Title: Saccharomyces cerevisiae TY2B-DR3 Transposon Ty2-DR3 Gag-Pol polyprotein

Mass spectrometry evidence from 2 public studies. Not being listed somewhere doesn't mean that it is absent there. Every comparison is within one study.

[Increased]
• rpn4 deletion vs wild type, both untreated — wild-type Saccharomyces cerevisiae cells grown in SCD medium — 2x (n=4)

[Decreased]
• tunicamycin (4 h) vs untreated — wild-type Saccharomyces cerevisiae cells grown in SCD medium — 4.9x (n=4)
• tunicamycin (4 h) vs untreated, in rpn4 deletion cells — wild-type Saccharomyces cerevisiae cells grown in SCD medium — 6.2x (n=4)
• shaking vs static culture — Saccharomyces cerevisiae yeast cells grown in YPD medium — 8.8x (n=3)